DNA translocase FtsK (ftsK), Mycobacterium tuberculosis

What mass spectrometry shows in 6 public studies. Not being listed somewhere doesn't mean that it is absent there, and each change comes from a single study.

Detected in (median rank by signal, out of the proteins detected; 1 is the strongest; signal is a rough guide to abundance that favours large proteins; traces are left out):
  cultured cells	no. 1100 of 2300 (6 studies, 86 to 1700)

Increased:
  corramycin (0.125x MIC, 5 d) vs DMSO — Mycobacterium tuberculosis H37Ra cells grown in 7H9 medium with OADC — 2x (n=4)

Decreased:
  acid stress pH 4.5 vs pH 6.5 — cell lysate of Mycobacterium tuberculosis clinical isolate S169 cultures — 2.5x (n=3)